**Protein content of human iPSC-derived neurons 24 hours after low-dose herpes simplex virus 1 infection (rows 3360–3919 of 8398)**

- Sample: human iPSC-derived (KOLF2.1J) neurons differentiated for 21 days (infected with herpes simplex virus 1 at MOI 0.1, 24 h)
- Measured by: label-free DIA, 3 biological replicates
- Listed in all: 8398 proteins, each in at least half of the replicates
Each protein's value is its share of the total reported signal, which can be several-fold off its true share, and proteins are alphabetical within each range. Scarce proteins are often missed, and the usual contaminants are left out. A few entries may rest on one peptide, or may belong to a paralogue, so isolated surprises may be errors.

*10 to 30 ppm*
ATP-binding cassette sub-family B member 10, mitochondrial (ABCB10); ATP-binding cassette sub-family D member 1 (ABCD1); ATP-binding cassette sub-family F member 3 (ABCF3); Alpha/beta hydrolase domain-containing protein 17B (ABHD17B); 1-acylglycerol-3-phosphate O-acyltransferase ABHD5 (ABHD5); Actin-binding LIM protein 2 (ABLIM2); Arf-GAP with coiled-coil, ANK repeat and PH domain-containing protein 3 (ACAP3); Peroxisomal acyl-coenzyme A oxidase 1 (ACOX1); Malonate--CoA ligase ACSF3, mitochondrial (ACSF3); Long-chain-fatty-acid--CoA ligase 6 (ACSL6); Actin-related protein 3B (ACTR3B/ACTR3C); Adhesion G-protein coupled receptor G2 (ADGRG2); Adhesion G protein-coupled receptor L3 (ADGRL3); Adenylosuccinate synthetase isozyme 1 (ADSS1); Protein argonaute-1 (AGO1); 1-acyl-sn-glycerol-3-phosphate acyltransferase epsilon (AGPAT5); Protein ELYS (AHCTF1); S-adenosylhomocysteine hydrolase-like protein 1 (AHCYL1); Androgen-induced gene 1 protein (AIG1); A-kinase anchor protein 9 (AKAP9); Delta-aminolevulinic acid dehydratase (ALAD); Alpha-1,3/1,6-mannosyltransferase ALG2 (ALG2); Dol-P-Man:Man(5)GlcNAc(2)-PP-Dol alpha-1,3-mannosyltransferase (ALG3); ALK tyrosine kinase receptor (ALK); RNA demethylase ALKBH5 (ALKBH5); Alsin (ALS2); E3 ubiquitin-protein ligase AMFR (AMFR); Anaphase-promoting complex subunit 7 (ANAPC7); Serine/threonine-protein phosphatase 6 regulatory ankyrin repeat subunit B (ANKRD44/ANKRD28); Ankyrin repeat domain-containing protein 50 (ANKRD50).
tRNA endonuclease ANKZF1 (ANKZF1); Anosmin-1 (ANOS1); Anthrax toxin receptor 1 (ANTXR1/ANTXR2); Annexin A4 (ANXA4); AP-4 complex subunit sigma-1 (AP4S1); Amyloid-beta A4 precursor protein-binding family A member 2 (APBA2); Amyloid beta precursor protein binding family B member 1 (APBB1); Methylthioribulose-1-phosphate dehydratase (APIP); Brefeldin A-inhibited guanine nucleotide-exchange protein 2 (ARFGEF2); Rho guanine nucleotide exchange factor 10-like protein (ARHGEF10L); AT-rich interactive domain-containing protein 1B (ARID1B); E3 ubiquitin-protein ligase ARIH1 (ARIH1); ADP-ribosylation factor-like protein 10 (ARL10); ADP-ribosylation factor-like protein 4C (ARL4C); Armadillo-like helical domain-containing protein 3 (ARMH3); Actin-related protein 2/3 complex subunit 1B (ARPC1B); Isoaspartyl peptidase/L-asparaginase (ASRGL1); Autophagy-related protein 2 homolog B (ATG2B); Atlastin-3 (ATL3); Phospholipid-transporting ATPase IG (ATP11C); Plasma membrane calcium-transporting ATPase 2 (ATP2B2); Calcium-transporting ATPase type 2C member 1 (ATP2C1); V-type proton ATPase subunit F (ATP6V1F); Lipid droplet-regulating VLDL assembly factor AUP1 (AUP1); Beta-1,3-galactosyltransferase 6 (B3GALT6); Beta-1,4 N-acetylgalactosaminyltransferase 1 (B4GALNT1); Beta-1,4-glucuronyltransferase 1 (B4GAT1); BRISC and BRCA1-A complex member 1 (BABAM1); Beta-secretase 1 (BACE1); BAG family molecular chaperone regulator 5 (BAG5).
Ribosome biogenesis protein BOP1 (BOP1); Bromodomain-containing protein 1 (BRD1); Bromodomain-containing protein 4 (BRD4); BRO1 domain-containing protein BROX (BROX); Phospholipid transfer protein C2CD2L (C2CD2L); Voltage-dependent R-type calcium channel subunit alpha-1E (CACNA1E); Cullin-associated NEDD8-dissociated protein 2 (CAND2); Calpain-7 (CAPN7); Capping protein, Arp2/3 and myosin-I linker protein 3 (CARMIL3); Caskin-1 (CASKIN1); Voltage-dependent calcium channel beta subunit-associated regulatory protein (CBARP); Coiled-coil domain-containing protein 127 (CCDC127); Coiled-coil domain-containing protein 134 (CCDC134); Coiled-coil domain-containing protein 43 (CCDC43); Coiled-coil domain-containing protein 50 (CCDC50); Coiled-coil domain-containing protein 93 (CCDC93); Cerebral cavernous malformations 2 protein (CCM2); Copper chaperone for superoxide dismutase (CCS); CD276 antigen (CD276); Cell division cycle protein 23 homolog (CDC23); Cyclin-dependent kinase 16 (CDK16); Threonylcarbamoyladenosine tRNA methylthiotransferase (CDKAL1); Cadherin EGF LAG seven-pass G-type receptor 3 (CELSR3); Centrosomal protein of 97 kDa (CEP97); Ceramide synthase 4 (CERS4); MICOS complex subunit MIC25 (CHCHD6); Chromodomain-helicase-DNA-binding protein 8 (CHD8); Choline kinase alpha (CHKA); Protein cholesin (CHLSN); Rab proteins geranylgeranyltransferase component A 2 (CHML).
Charged multivesicular body protein 5 (CHMP5); Charged multivesicular body protein 6 (CHMP6); Inhibitor of nuclear factor kappa-B kinase subunit alpha (CHUK); Cytosolic iron-sulfur assembly component 2A (CIAO2A); Cytosolic iron-sulfur assembly component 2B (CIAO2B); Claudin-6 (CLDN6); Claudin domain-containing protein 1 (CLDND1); CAP-Gly domain-containing linker protein 3 (CLIP3); Calsyntenin-3 (CLSTN3); CCR4-NOT transcription complex subunit 11 (CNOT11); Contactin-5 (CNTN5); Contactin-associated protein-like 5 (CNTNAP5); Conserved oligomeric Golgi complex subunit 5 (COG5); COMM domain-containing protein 4 (COMMD4); COMM domain-containing protein 5 (COMMD5); COP9 signalosome complex subunit 7a (COPS7A); 2-methoxy-6-polyprenyl-1,4-benzoquinol methylase, mitochondrial (COQ5); Ubiquinone biosynthesis monooxygenase COQ6, mitochondrial (COQ6); Cytochrome c oxidase subunit 6B1 (COX6B1); Quinone oxidoreductase-like protein 1 (CRYZL1); Cleavage stimulation factor subunit 2 (CSTF2/CSTF2T); CTD nuclear envelope phosphatase 1 (CTDNEP1); Catenin alpha-1 (CTNNA1); RNA polymerase-associated protein CTR9 homolog (CTR9); Lysosomal protective protein (CTSA); Procathepsin L (CTSL); Capsid vertex component 1 (CVC1) from Human herpesvirus 1; Spliceosome-associated protein CWC27 homolog (CWC27); CWF19-like protein 1 (CWF19L1); Ubiquitin carboxyl-terminal hydrolase CYLD (CYLD).
Cytochrome P450 4X1 (CYP4X1); D-2-hydroxyglutarate dehydrogenase, mitochondrial (D2HGDH); Lariat debranching enzyme (DBR1); Netrin receptor DCC (DCC); Deoxycytidine kinase (DCK); m7GpppX diphosphatase (DCPS); DCN1-like protein 2 (DCUN1D2/DCUN1D1); Phospholipase DDHD1 (DDHD1); Probable ATP-dependent RNA helicase DDX20 (DDX20); ATP-dependent RNA helicase DDX24 (DDX24); Probable ATP-dependent RNA helicase DDX52 (DDX52); Desumoylating isopeptidase 1 (DESI1); D-glutamate cyclase, mitochondrial (DGLUCY); Dehydrogenase/reductase SDR family member 7B (DHRS7B); Pre-mRNA-splicing factor ATP-dependent RNA helicase DHX16 (DHX16); ATP synthase subunit s, mitochondrial (DMAC2L); DnaJ homolog subfamily C member 9 (DNAJC9); Zinc finger protein ubi-d4 (DPF2/DPF1/KAT6B/…); Dipeptidyl peptidase 2 (DPP7); Dystrobrevin alpha (DTNA); Dual specificity protein phosphatase 23 (DUSP23); Ethylmalonyl-CoA decarboxylase (ECHDC1); Enoyl-CoA delta isomerase 2 (ECI2); Evolutionarily conserved signaling intermediate in Toll pathway, mitochondrial (ECSIT); Early endosome antigen 1 (EEA1); EH domain-binding protein 1 (EHBP1); Eukaryotic translation initiation factor 1A, Y-chromosomal (EIF1AY); Eukaryotic translation initiation factor 4E type 3 (EIF4E3); Eukaryotic translation initiation factor 4E transporter (EIF4ENIF1); Very long chain fatty acid elongase 4 (ELOVL4).
Elongator complex protein 2 (ELP2); Ephrin type-A receptor 6 (EPHA6/EPHA5/EPHA3); General transcription and DNA repair factor IIH helicase subunit XPD (ERCC2); Enhancer of rudimentary homolog (ERH); Endoplasmic reticulum lectin 1 (ERLEC1); Steroid hormone receptor ERR2 (ESRRB); Extended synaptotagmin-2 (ESYT2); Electron transfer flavoprotein-ubiquinone oxidoreductase, mitochondrial (ETFDH); EVI5-like protein (EVI5L); Ena/VASP-like protein (EVL); Exosome complex component RRP4 (EXOSC2); Exosome complex component RRP46 (EXOSC5); Ezrin (EZR); Acyl-CoA (8-3)-desaturase (FADS1); Constitutive coactivator of PPAR-gamma-like protein 1 (FAM120A); Phenylalanine--tRNA ligase, mitochondrial (FARS2); FAST kinase domain-containing protein 2, mitochondrial (FASTKD2); Protocadherin Fat 3 (FAT3); F-box/LRR-repeat protein 15 (FBXL15); F-box/LRR-repeat protein 19 (FBXL19); F-box only protein 30 (FBXO30); Ferry endosomal RAB5 effector complex subunit 3 (FERRY3); Acyl-coenzyme A diphosphatase FITM2 (FITM2); Peptidyl-prolyl cis-trans isomerase FKBP5 (FKBP5); Formin-2 (FMN2); Formin-binding protein 1 (FNBP1); Forkhead box protein K1 (FOXK1/FOXK2); FERM domain-containing protein 3 (FRMD3); pre-rRNA 2'-O-ribose RNA methyltransferase FTSJ3 (FTSJ3); Far upstream element-binding protein 3 (FUBP3).
FUN14 domain-containing protein 2 (FUNDC2); Alpha-(1,6)-fucosyltransferase (FUT8); Glucose-6-phosphatase 3 (G6PC3); Gamma-aminobutyric acid type B receptor subunit 2 (GABBR2); Gamma-aminobutyric acid receptor subunit beta-3 (GABRB3); Non-lysosomal glucosylceramidase (GBA2); Grancalcin (GCA); Ribosome-releasing factor 2, mitochondrial (GFM2); Glucose-fructose oxidoreductase domain-containing protein 2 (GFOD2); Glutathione hydrolase 7 (GGT7); GRB10-interacting GYF protein 2 (GIGYF2); Glycerol kinase (GK/GK3); Glutaminase liver isoform, mitochondrial (GLS2); Glutamine synthetase (GLUL); Guanine nucleotide-binding protein subunit beta-5 (GNB5); Golgin subfamily A member 7 (GOLGA7/GOLGA7B); Golgi-associated PDZ and coiled-coil motif-containing protein (GOPC); Neuronal membrane glycoprotein M6-b (GPM6B); Protein GPR107 (GPR107); Golgi pH regulator A (GPR89A/GPR89B); Glutathione S-transferase kappa 1 (GSTK1); Transcription initiation factor IIB (GTF2B); General transcription factor 3C polypeptide 2 (GTF3C2); General transcription factor 3C polypeptide 3 (GTF3C3); Holocytochrome c-type synthase (HCCS); Potassium/sodium hyperpolarization-activated cyclic nucleotide-gated channel 3 (HCN3/HCN1/HCN4); E3 ubiquitin-protein ligase HECTD1 (HECTD1); E3 ubiquitin-protein ligase HECW2 (HECW2); Beta-hexosaminidase subunit beta (HEXB); Hexokinase HKDC1 (HKDC1).
HLA class I histocompatibility antigen, B alpha chain (HLA-B/HLA-A); High mobility group nucleosome-binding domain-containing protein 4 (HMGN4); Homer protein homolog 1 (HOMER1); Protein Hook homolog 3 (HOOK3); HCLS1-binding protein 3 (HS1BP3); Iron-sulfur cluster assembly factor IBA57, mitochondrial (IBA57); Insulin-like growth factor 1 receptor (IGF1R); Interleukin-17 receptor D (IL17RD); U3 small nucleolar ribonucleoprotein protein IMP3 (IMP3); Integrator complex subunit 1 (INTS1); Integrator complex subunit 11 (INTS11); Importin-11 (IPO11); Importin-13 (IPO13); Importin-8 (IPO8); Ras GTPase-activating-like protein IQGAP2 (IQGAP2); Integral membrane protein 2C (ITM2C); Protein jagunal homolog 1 (JAGN1); Bifunctional peptidase and (3S)-lysyl hydroxylase JMJD7 (JMJD7); Kazrin (KAZN); Kelch repeat and BTB domain-containing protein 2 (KBTBD2); Lysine-specific demethylase 4B (KDM4B); 3-ketodihydrosphingosine reductase (KDSR); E3 SUMO-protein ligase KIAA1586 (KIAA1586); Kinesin-like protein KIF1B (KIF1B); Legumain (LGMN); LIM domain kinase 1 (LIMK1); Leucyl-cystinyl aminopeptidase (LNPEP); LON peptidase N-terminal domain and RING finger protein 2 (LONRF2); Leucine-rich repeat-containing protein 20 (LRRC20); Leucine-rich repeat-containing protein 41 (LRRC41).
Leucine-rich repeat and WD repeat-containing protein 1 (LRWD1); Large subunit GTPase 1 homolog (LSG1); U6 snRNA-associated Sm-like protein LSm1 (LSM1); E3 ubiquitin-protein ligase listerin (LTN1); Lysophospholipase-like protein 1 (LYPLAL1); Membrane-associated guanylate kinase, WW and PDZ domain-containing protein 1 (MAGI1); Protein MAK16 homolog (MAK16); Mitogen-activated protein kinase 9 (MAPK9); Methionine--tRNA ligase, mitochondrial (MARS2); Myc-associated zinc finger protein (MAZ); Methyl-CpG-binding domain protein 3 (MBD3); Cell surface glycoprotein MUC18 (MCAM); Methylcrotonoyl-CoA carboxylase subunit alpha, mitochondrial (MCCC1); MAM domain-containing glycosylphosphatidylinositol anchor protein 1 (MDGA1); Methyltransferase-like 26 (METTL26); rRNA N(6)-adenosine-methyltransferase METTL5 (METTL5); Mitofusin-1 (MFN1); Uroporphyrinogen-III synthase (Mgu); Matrix metalloproteinase-15 (MMP15); Adenylyltransferase and sulfurtransferase MOCS3 (MOCS3); Motile sperm domain-containing protein 2 (MOSPD2); Mitochondrial pyruvate carrier 1 (MPC1); Mannose-6-phosphate isomerase (MPI); 55 kDa erythrocyte membrane protein (MPP1); Large ribosomal subunit protein uL10m (MRPL10); Large ribosomal subunit protein uL2m (MRPL2); Large ribosomal subunit protein bL27m (MRPL27); Large ribosomal subunit protein mL43 (MRPL43); Small ribosomal subunit protein uS3m (MRPS24); Small ribosomal subunit protein mS35 (MRPS35).
Magnesium transporter MRS2 homolog, mitochondrial (MRS2); ATP synthase F(0) complex subunit 8 (MT-ATP8); NADH-ubiquinone oxidoreductase chain 6 (MT-ND6); Metastasis-associated protein MTA3 (MTA3); Mitochondrial fission process protein 1 (MTFP1); Methylenetetrahydrofolate reductase (NADPH) (MTHFR); Translation initiation factor IF-2, mitochondrial (MTIF2); Phosphatidylinositol-3,5-bisphosphate 3-phosphatase MTMR3 (MTMR3); Phosphatidylinositol-3,5-bisphosphate 3-phosphatase MTMR6 (MTMR6); Methionine synthase (MTR); E3 ubiquitin-protein ligase MYCBP2 (MYCBP2); N-alpha-acetyltransferase 20 (NAA20); NAD kinase 2, mitochondrial (NADK2); Nucleosome assembly protein 1-like 5 (NAP1L5); Nicotinate phosphoribosyltransferase (NAPRT); Nuclear cap-binding protein subunit 3 (NCBP3); Necdin (NDN); NADH dehydrogenase [ubiquinone] 1 beta subcomplex subunit 5, mitochondrial (NDUFB5); NADH dehydrogenase [ubiquinone] 1 beta subcomplex subunit 7 (NDUFB7); Nuclear egress protein 1 (NEC1) from Human herpesvirus 1; Nuclear egress protein 1 (NEC1) from Varicella-zoster virus; Cysteine desulfurase (NFS1); Nipped-B-like protein (NIPBL); Neuroligin-3 (NLGN3); 60S ribosomal export protein NMD3 (NMD3); Nucleoside diphosphate kinase, mitochondrial (NME4); Nucleolar protein 11 (NOL11); Nucleolar protein 6 (NOL6); H/ACA ribonucleoprotein complex subunit 3 (NOP10); 28S rRNA (cytosine(4447)-C(5))-methyltransferase (NOP2).
Nucleoplasmin-3 (NPM3); Nuclear receptor subfamily 2 group F member 6 (NR2F6); Non-structural protein 1 (NS) from Influenza A virus; Cytosolic 5'-nucleotidase 3A (NT5C3A); 5'-nucleotidase domain-containing protein 1 (NT5DC1); Neurotrimin (NTM); Iron-sulfur cluster transfer protein NUBPL (NUBPL); Nuclear pore glycoprotein p62 (NUP62); ADP-ribose glycohydrolase OARD1 (OARD1); 2-oxoglutarate dehydrogenase-like, mitochondrial (OGDHL); Origin recognition complex subunit 3 (ORC3); Oxysterol-binding protein-related protein 1 (OSBPL1A); Oxysterol-binding protein-related protein 5 (OSBPL5); tRNA N6-adenosine threonylcarbamoyltransferase, mitochondrial (OSGEPL1); Deubiquitinase OTUD6B (OTUD6B); Ubiquitin thioesterase otulin (OTULIN); Oxidation resistance protein 1 (OXR1); Proteasomal ATPase-associated factor 1 (PAAF1); Phosphofurin acidic cluster sorting protein 2 (PACS2); RNA polymerase II-associated factor 1 homolog (PAF1); Protein PALS2 (PALS2); Peptidyl-glycine alpha-amidating monooxygenase (PAM); Protein PAT1 homolog 1 (PATL1); Phosphatidylcholine transfer protein (PCTP); Dual specificity calcium/calmodulin-dependent 3',5'-cyclic nucleotide phosphodiesterase 1B (PDE1B); [Pyruvate dehydrogenase (acetyl-transferring)] kinase isozyme 3, mitochondrial (PDK3); Sister chromatid cohesion protein PDS5 homolog A (PDS5A); PDZ domain-containing protein 11 (PDZD11); PDZ domain-containing protein 8 (PDZD8); E3 ubiquitin-protein ligase PDZRN3 (PDZRN3).
Peflin (PEF1); Peroxisomal targeting signal 1 receptor (PEX5); 6-phosphofructo-2-kinase/fructose-2,6-bisphosphatase 4 (PFKFB4); Phosphoglycerate mutase 2 (PGAM2); Membrane-associated progesterone receptor component 2 (PGRMC2); Phosphatase and actin regulator 4 (PHACTR4); Phagosome assembly factor 1 (PHAF1); Polyhomeotic-like protein 2 (PHC2); PHD finger-like domain-containing protein 5A (PHF5A); PHD finger protein 6 (PHF6); Paired mesoderm homeobox protein 2A (PHOX2A/PHOX2B); GPI-anchor transamidase component PIGT (PIGT); Phosphatidylinositol 3-kinase catalytic subunit type 3 (PIK3C3); Phosphatidylinositol 4,5-bisphosphate 3-kinase catalytic subunit alpha isoform (PIK3CA); Phosphatidylinositol 3-kinase regulatory subunit alpha (PIK3R1); Lysosomal phospholipase A and acyltransferase (PLA2G15); 1-phosphatidylinositol 4,5-bisphosphate phosphodiesterase beta-3 (PLCB3); Pleckstrin homology domain-containing family A member 1 (PLEKHA1); Multifunctional procollagen lysine hydroxylase and glycosyltransferase LH3 (PLOD3); Melanocyte protein PMEL (PMEL); Bifunctional polynucleotide phosphatase/kinase (PNKP); Patatin-like phospholipase domain-containing protein 4 (PNPLA4); DNA polymerase beta (POLB); DNA polymerase delta catalytic subunit (POLD1); DNA-directed RNA polymerase I subunit RPA43 (POLR1F); DNA-directed RNA polymerases I, II, and III subunit RPABC3 (POLR2H); DNA-directed RNA polymerase II subunit RPB9 (POLR2I); Liprin-alpha-1 (PPFIA1); Peptidyl-prolyl cis-trans isomerase F, mitochondrial (PPIF); Serine/threonine-protein phosphatase 1 regulatory subunit 10 (PPP1R10).
Protein phosphatase 1 regulatory subunit 12A (PPP1R12A); Protein phosphatase 1 regulatory subunit 3F (PPP1R3F); Mitochondrial ribonuclease P catalytic subunit (PRORP); Pre-mRNA-processing factor 39 (PRPF39); Protein PRRC1 (PRRC1); Protein PRRC2B (PRRC2B); PH and SEC7 domain-containing protein 3 (PSD3); Presenilin-2 (PSEN2); Proteasome activator complex subunit 2 (PSME2); Proteasome assembly chaperone 1 (PSMG1); Proteasome assembly chaperone 2 (PSMG2); Prostaglandin F2 receptor negative regulator (PTGFRN); Prostaglandin reductase 2 (PTGR2); Prostaglandin reductase 3 (PTGR3); Tyrosine-protein phosphatase non-receptor type 12 (PTPN12); Pituitary tumor-transforming gene 1 protein-interacting protein (PTTG1IP); Transcriptional activator protein Pur-alpha (PURA); Pseudouridylate synthase 1 homolog (PUS1); Poliovirus receptor (PVR); Pyrroline-5-carboxylate reductase 3 (PYCR3); Ras-related protein Rab-15 (RAB15); Rab5 GDP/GTP exchange factor (RABGEF1); Rab-like protein 2A (RABL2A/RABL2B); Double-strand-break repair protein rad21 homolog (RAD21); RAF proto-oncogene serine/threonine-protein kinase (RAF1); Ran-binding protein 3 (RANBP3); Rap guanine nucleotide exchange factor 3 (RAPGEF3/RAPGEF4); RAS guanyl-releasing protein 2 (RASGRP2); Retinoblastoma-binding protein 5 (RBBP5); Putative ribosome-binding factor A, mitochondrial (RBFA).
RNA-binding protein 10 (RBM10/RBM5); Putative RNA-binding protein 15B (RBM15B); RNA-binding protein 3 (RBM3); RNA-binding protein 6 (RBM6); Rabenosyn-5 (RBSN); Retinol dehydrogenase 14 (RDH14); All-trans-retinol 13,14-reductase (RETSAT); Oligoribonuclease, mitochondrial (REXO2); DNA-binding protein RFX2 (RFX2/RFX1/RFX3); Regulator of G-protein signaling 12 (RGS12); Mitochondrial Rho GTPase 2 (RHOT2); RAB7A-interacting MON1-CCZ1 complex subunit 1 (RIMOC1); Regulating synaptic membrane exocytosis protein 3 (RIMS3); Serine/threonine-protein kinase RIO3 (RIOK3); Ribonuclease H2 subunit A (RNASEH2A); E3 ubiquitin-protein ligase RNF170 (RNF170); E3 ubiquitin-protein ligase RNF25 (RNF25); RNA polymerase II-associated protein 1 (RPAP1); Ribonuclease P protein subunit p40 (RPP40); Small ribosomal subunit protein eS4, Y isoform 1 (RPS4Y1); Ribosomal protein S6 kinase alpha-1 (RPS6KA1); Ribosome biogenesis regulatory protein homolog (RRS1); Lysine-specific demethylase 9 (RSBN1); RNA polymerase-associated protein RTF1 homolog (RTF1); NAD(P)H oxidoreductase RTN4IP1, mitochondrial (RTN4IP1); RUN and FYVE domain-containing protein 1 (RUFY1); RUN domain-containing protein 3B (RUNDC3B); Scaffold attachment factor B2 (SAFB2); Protein SCAI (SCAI); Secretory carrier-associated membrane protein 3 (SCAMP3).
Sec1 family domain-containing protein 2 (SCFD2); Selenocysteine lyase (SCLY); Protein SDA1 homolog (SDAD1); Protein sidekick-1 (SDK1); Serine dehydratase-like (SDSL); Protein transport protein Sec16A (SEC16A); Protein transport protein Sec61 subunit gamma (SEC61G); Nucleoporin SEH1 (SEH1L); Selenoprotein F (SELENOF); Semaphorin-6D (SEMA6D); Semaphorin-7A (SEMA7A); Sentrin-specific protease 3 (SENP3); Serine incorporator 3 (SERINC3); Glia-derived nexin (SERPINE2); Neuroserpin (SERPINI1); Histone-lysine N-methyltransferase SETMAR (SETMAR); 14-3-3 protein sigma (SFN); Endophilin-A1 (SH3GL2); SH3 and multiple ankyrin repeat domains protein 2 (SHANK2); Sigma non-opioid intracellular receptor 1 (SIGMAR1); Paired amphipathic helix protein Sin3a (SIN3A); Signal-induced proliferation-associated 1-like protein 2 (SIPA1L2); NAD-dependent protein deacylase sirtuin-5, mitochondrial (SIRT5); SLAIN motif-containing protein 2 (SLAIN2); Solute carrier family 12 member 6 (SLC12A6); Mitochondrial dicarboxylate carrier (SLC25A10); Brain mitochondrial carrier protein 1 (SLC25A14); Peroxisomal membrane protein PMP34 (SLC25A17); Solute carrier family 25 member 36 (SLC25A36); Adenosine 3'-phospho 5'-phosphosulfate transporter 1 (SLC35B2).
Nucleotide sugar transporter SLC35B4 (SLC35B4); Zinc transporter ZIP6 (SLC39A6); Solute carrier family 41 member 3 (SLC41A3); SWI/SNF-related matrix-associated actin-dependent regulator of chromatin subfamily A containing DEAD/H box 1 (SMARCAD1); SWI/SNF-related matrix-associated actin-dependent regulator of chromatin subfamily D member 3 (SMARCD3); Structural maintenance of chromosomes protein 2 (SMC2); Sphingomyelin phosphodiesterase 3 (SMPD3); Vacuolar-sorting protein SNF8 (SNF8); U2 small nuclear ribonucleoprotein B'' (SNRPB2); Sorting nexin-5 (SNX5); Sortilin (SORT1); Son of sevenless homolog 2 (SOS2/SOS1); Sphingosine kinase 2 (SPHK2); Testican-1 (SPOCK1); SPRY domain-containing protein 7 (SPRYD7); Serine palmitoyltransferase 1 (SPTLC1); Helicase SRCAP (SRCAP); SRSF protein kinase 1 (SRPK1); Cohesin subunit SA-2 (STAG2/STAG1); Serine/threonine-protein kinase 25 (STK25); Stonin-2 (STON2); Syntaxin-binding protein 3 (STXBP3); Succinate--CoA ligase [GDP-forming] subunit beta, mitochondrial (SUCLG2); Inactive C-alpha-formylglycine-generating enzyme 2 (SUMF2); SUN domain-containing protein 1 (SUN1); Synaptic vesicle glycoprotein 2B (SV2B); Synaptojanin-2-binding protein (SYNJ2BP); E3 ubiquitin-protein ligase synoviolin (SYVN1); TGF-beta-activated kinase 1 and MAP3K7-binding protein 1 (TAB1); TBC1 domain family member 10A (TBC1D10A).
TBC1 domain family member 4 (TBC1D4); Tectonin beta-propeller repeat-containing protein 1 (TECPR1); Teneurin-2 (TENM2); Telomeric repeat-binding factor 2 (TERF2); Threonine synthase-like 1 (THNSL1); Thimet oligopeptidase (THOP1); Complex I assembly factor TIMMDC1, mitochondrial (TIMMDC1); Metalloproteinase inhibitor 2 (TIMP2); Ceramide synthase (TLCD3B); Transmembrane protein 163 (TMEM163); Transmembrane protein 164 (TMEM164); Transmembrane protein 87A (TMEM87A); Thymosin beta-15B (TMSB15B/TMSB15A); Protein O-mannosyl-transferase TMTC3 (TMTC3); Mitochondrial import receptor subunit TOM34 (TOMM34); Torsin-1A (TOR1A); Prosalusin (TOR2A); EKC/KEOPS complex subunit TP53RK (TP53RK); Tumor protein p63-regulated gene 1-like protein (TPRG1L); Trafficking protein particle complex subunit 11 (TRAPPC11); Trafficking protein particle complex subunit 14 (TRAPPC14); Trafficking protein particle complex subunit 2-like protein (TRAPPC2L); Trafficking protein particle complex subunit 6B (TRAPPC6B); E3 ubiquitin-protein ligase TRIM33 (TRIM33); Activating signal cointegrator 1 (TRIP4); tRNA (guanine(37)-N(1))-methyltransferase (TRMT5); Transient receptor potential cation channel subfamily V member 2 (TRPV2); Pseudouridylate synthase TRUB1 (TRUB1); Hamartin (TSC1); Pre-rRNA-processing protein TSR1 homolog (TSR1).
Pre-rRNA-processing protein TSR2 homolog (TSR2); Thiosulfate sulfurtransferase (TST); Tetratricopeptide repeat protein 28 (TTC28); Tetratricopeptide repeat protein 7B (TTC7B); Gamma-tubulin complex component 2 (TUBGCP2); Thioredoxin reductase 2, mitochondrial (TXNRD2); Ubiquitin conjugation factor E4 A (UBE4A); Ubiquilin-4 (UBQLN4); UBX domain-containing protein 4 (UBXN4); Uridine-cytidine kinase 1 (UCK1/UCK2); Uridine-cytidine kinase-like 1 (UCKL1); Ufm1-specific protease 2 (UFSP2); Capsid scaffolding protein (UL26) from Human herpesvirus 1; Virion host shutoff protein (UL41) from Human herpesvirus 1; Regulator of nonsense transcripts 3B (UPF3B); Virion protein US10 (US10) from Human herpesvirus 1; Ubiquitin carboxyl-terminal hydrolase 4 (USP4); Ubiquitin carboxyl-terminal hydrolase 48 (USP48); U3 small nucleolar RNA-associated protein 15 homolog (UTP15); Small subunit processome component 20 homolog (UTP20); U3 small nucleolar RNA-associated protein 25 homolog (UTP25); U3 small nucleolar RNA-associated protein 4 homolog (UTP4); Vasodilator-stimulated phosphoprotein (VASP); Vezatin (VEZT); Protein virilizer homolog (VIRMA); Vacuolar ATPase assembly protein VMA12 (VMA12); Vacuolar ATPase assembly integral membrane protein VMA21 (VMA21); Vacuole membrane protein 1 (VMP1); Vesicle transport through interaction with t-SNAREs homolog 1A (VTI1A); WAS protein family homolog 2 (WASH2P/WASH3P/WASHC1).
WD repeat-containing protein 11 (WDR11); WD repeat-containing protein 3 (WDR3); WD repeat-containing protein 41 (WDR41); WD repeat-containing protein 43 (WDR43); tRNA (34-2'-O)-methyltransferase regulator WDR6 (WDR6); WD repeat-containing protein 75 (WDR75); ATPase WRNIP1 (WRNIP1); XK-related protein 7 (XKR7); 5'-3' exoribonuclease 1 (XRN1); Xyloside xylosyltransferase 1 (XXYLT1); Protein YIF1B (YIF1B); Protein YIPF3 (YIPF3); Protein YIPF4 (YIPF4); ATP-dependent zinc metalloprotease YME1L1 (YME1L1); Zinc finger C3HC-type protein 1 (ZC3HC1); Zinc finger MIZ domain-containing protein 1 (ZMIZ1); Zinc finger MYM-type protein 3 (ZMYM3); MYND-type zinc finger-containing chromatin reader ZMYND8 (ZMYND8); Zinc finger Ran-binding domain-containing protein 2 (ZRANB2); Zinc finger ZZ-type and EF-hand domain-containing protein 1 (ZZEF1).